## SCCPDH (Sacchrp_dh_NADP domain-containing protein) in Gallus gallus

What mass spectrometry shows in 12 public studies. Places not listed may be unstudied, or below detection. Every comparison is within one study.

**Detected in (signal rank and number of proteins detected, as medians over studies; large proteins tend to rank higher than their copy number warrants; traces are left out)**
- brain [#440 of 6300 (1 study)]
- liver [#370 of 3300 (2 studies, 310 to 440)]
- DT40 cells [#560 of 5100 (2 studies, 540 to 580)]
- bursa of Fabricius (Gallus gallus with Reticuloendotheliosis virus) [#580 of 5600 (1 study)]
- midbrain [#880 of 5800 (1 study)]
- chondrogenic micromass culture [#990 of 5900 (1 study)]
- skeletal muscle [#600 of 1000 (1 study)]
- embryonic fibroblasts [#1000 of 2300 (1 study)]
- breast muscle [#880 of 1300 (1 study)]

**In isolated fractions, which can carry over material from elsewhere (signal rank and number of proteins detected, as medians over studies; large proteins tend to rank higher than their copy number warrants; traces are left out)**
- pectoralis major muscle, sarcoplasmic reticulum [#240 of 1700 (1 study)]

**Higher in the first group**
- chondrogenic micromass cultures from chicken embryonic limb bud chondroprogenitor cells | day 15 vs day 1 of chondrogenic culture | 1.6-fold (n=3)
- chondrogenic micromass cultures from chicken embryonic limb bud chondroprogenitor cells | day 6 vs day 1 of chondrogenic culture | 1.7-fold (n=3)

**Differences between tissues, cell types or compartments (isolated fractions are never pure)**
- Gallus gallus embryo cells | migrasomes (collagen) vs cell body | 4.7-fold higher (n=3)